## Leucyl-tRNA synthetase (APZ42_033468) in Daphnia magna [A0A164L1X1]

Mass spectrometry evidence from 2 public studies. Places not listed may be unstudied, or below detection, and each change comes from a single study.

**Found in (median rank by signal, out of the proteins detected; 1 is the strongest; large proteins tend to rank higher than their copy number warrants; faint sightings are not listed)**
- gut	rank 790 of 5000 (1 study)
- whole organism	rank 560 of 2300 (1 study)
- whole body	rank 880 of 4400 (1 study)